Gossypium hirsutum EF1A6, Elongation factor 1-alpha

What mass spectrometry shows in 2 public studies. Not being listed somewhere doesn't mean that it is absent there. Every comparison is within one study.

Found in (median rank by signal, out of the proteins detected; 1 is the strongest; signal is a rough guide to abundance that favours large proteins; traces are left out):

pollen, tetrad stage  no. 18 of 4400 (1 study)
pollen, uninucleate microspore stage  no. 45 of 4400 (1 study)
pollen, binucleate microspore stage  no. 88 of 4500 (1 study)
mature pollen  no. 170 of 4400 (1 study)
anther  no. 210 of 3100 (1 study)
pollen  no. 180 of 810 (1 study)
leaf  no. 540 of 3000 (1 study)